# At5g13450 (ATP synthase subunit O, mitochondrial) in Arabidopsis thaliana

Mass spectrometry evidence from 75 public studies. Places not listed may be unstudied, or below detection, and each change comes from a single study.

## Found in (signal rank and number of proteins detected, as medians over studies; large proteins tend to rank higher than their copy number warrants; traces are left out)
  cultured cells [#170 of 3500 (3 studies, 130 to 260)]
  root [#390 of 4800 (7 studies, 220 to 1600)]
  leaf epidermis (Arabidopsis thaliana with Fusarium graminearum) [#370 of 3600 (1 study)]
  cell suspension culture [#470 of 4800 (1 study)]
  seedling [#450 of 3800 (21 studies, middle half 350 to 790)]
  leaf epidermis [#450 of 3700 (1 study)]
  seed [#530 of 4400 (2 studies, 520 to 540)]
  whole plant [#590 of 4600 (5 studies, 120 to 780)]
  leaf [#470 of 2600 (14 studies, middle half 400 to 560)]
  leaf trichomes [#280 of 940 (1 study)]
  rosette [#710 of 4600 (2 studies, 510 to 910)]
  dry seed [#570 of 2800 (1 study)]
  shoot [#840 of 4400 (5 studies, 630 to 2800)]
  seedling (Arabidopsis thaliana with Actinacidiphila cocklensis) [#1100 of 2400 (1 study)]
  seedling (Arabidopsis thaliana with Actinacidiphila bryophytorum) [#1300 of 2400 (1 study)]
  mature pollen [#2000 of 3700 (1 study)]

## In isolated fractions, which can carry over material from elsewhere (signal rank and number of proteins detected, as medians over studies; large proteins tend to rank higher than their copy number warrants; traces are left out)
  root, plasma membrane [#38 of 4800 (1 study)]
  pollen, mitochondria [#32 of 880 (1 study)]
  chloroplasts [#130 of 3700 (1 study)]
  hypocotyl, membranes [#140 of 910 (1 study)]
  leaf, thylakoid membranes [#230 of 1100 (3 studies, 220 to 240)]
  seed, polysomes [#540 of 5300 (1 study)]
  leaf, membranes [#430 of 2600 (1 study)]
  leaf, cell wall [#520 of 2300 (1 study)]
  seed, monosomes [#900 of 6300 (1 study)]
  inflorescence, nuclei-enriched extract [#660 of 3200 (1 study)]
  shoot, thylakoids [#610 of 2600 (1 study)]
  cell suspension culture, soluble fraction [#1300 of 6000 (1 study)]

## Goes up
  seeds of Arabidopsis thaliana Col-0; 72 h vs 48 h after imbibition: 5.5× (n=3)

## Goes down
  Arabidopsis thaliana suspension cell cultures; phosphate vs phosphite: 1.6× (n=4)
  rof1 rof2 double mutant Arabidopsis thaliana seedlings vs wild-type Arabidopsis thaliana seedlings; rof1 rof2 double mutant vs wild type, both at 22 °C: 1.6× (n=3)
  Arabidopsis thaliana plants; nitrogen starvation vs control with nitrogen, in atg5 knockout: 2.6× (n=4)

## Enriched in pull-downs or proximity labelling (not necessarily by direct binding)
  mitochondria from flower buds of Arabidopsis thaliana expressing the IMTACT construct; IMTACT affinity-purified vs crude mitochondrial fraction, flower buds: 2.9× (n=4)
  pull-downs from leaves of four-week-old Arabidopsis thaliana plants 24 h after spraying with 0.5 mM salicylic acid; K48-linked tetraubiquitin pull-down vs monoubiquitin: quantified only in K48 chains (n=3)
  pull-downs from leaves of four-week-old Arabidopsis thaliana plants 24 h after spraying with 0.5 mM salicylic acid; M1-linked tetraubiquitin pull-down vs monoubiquitin: quantified only in M1 chains (n=3)
  streptavidin pull-downs of mitochondria from Arabidopsis thaliana root cell cultures; MTF BirA mitochondrial pull-down vs wild-type control pull-down: 2× (n=3)
  affinity purifications from Arabidopsis thaliana seedlings; PAG1 pull-down vs untagged Col-0 control, both without ATP: quantified only in PAG1 no ATP (n=3)
  anti-GFP pull-downs from three-week-old Arabidopsis thaliana plants; SWP73B-YFP pull-down vs YFP-only control: 3.3× (n=6)
  anti-GFP pull-downs from three-week-old Arabidopsis thaliana plants; SWP73A-YFP pull-down vs YFP-only control: 2.7× (n=6)